## Q8SCM5 (PHIKZ287), Pseudomonas phage phiKZ

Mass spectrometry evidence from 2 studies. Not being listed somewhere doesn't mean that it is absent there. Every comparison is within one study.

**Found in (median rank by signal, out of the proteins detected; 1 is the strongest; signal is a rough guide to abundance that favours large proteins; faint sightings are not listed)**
  cultured cells (Pseudomonas aeruginosa with Pseudomonas phage phiKZ)  no. 350 of 3000 (2 studies, 61 to 640)

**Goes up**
  phiKZ infection (5 min) vs uninfected, without Juk — Pseudomonas aeruginosa cells grown in culture — 8.9x (n=3)

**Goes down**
  Juk-expressing vs Juk-lacking cells, both infected with phiKZ for 5 min — Pseudomonas aeruginosa cells grown in culture — 5.6x (n=3)